## CD630_07900 Hydrolase, NUDIX family, Clostridioides difficile

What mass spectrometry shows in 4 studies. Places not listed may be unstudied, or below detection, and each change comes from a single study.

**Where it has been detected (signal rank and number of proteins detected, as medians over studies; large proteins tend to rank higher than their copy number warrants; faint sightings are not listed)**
cultured cells (Clostridioides difficile with Agathobacter rectalis) — rank 100 of 1700 (1 study)
cultured cells — rank 130 of 1600 (3 studies, 100 to 170)

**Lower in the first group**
spores vs vegetative cells [spores of Clostridioides difficile 630 vs vegetative cells of Clostridioides difficile 630 grown in culture]: 2.5× (n=3)